== LIN54 – Lin-54 DREAM MuvB core complex component, Gallus gallus ==

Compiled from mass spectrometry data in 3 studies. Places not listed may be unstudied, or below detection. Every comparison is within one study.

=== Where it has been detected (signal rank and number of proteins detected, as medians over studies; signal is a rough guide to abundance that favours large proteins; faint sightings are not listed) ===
* DT40 cells | no. 3800 of 6100 (1 study)

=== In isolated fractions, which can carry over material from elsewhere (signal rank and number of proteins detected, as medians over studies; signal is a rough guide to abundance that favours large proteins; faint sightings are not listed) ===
* DT40 cells, chromatin | no. 780 of 4200 (1 study)

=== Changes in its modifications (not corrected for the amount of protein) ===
* S313+S317 phosphorylation (A0A1D5P487): 4 h incubation at 37.8 °C vs diapause [chicken embryos (blastoderm)]: 2.6× higher (n=3)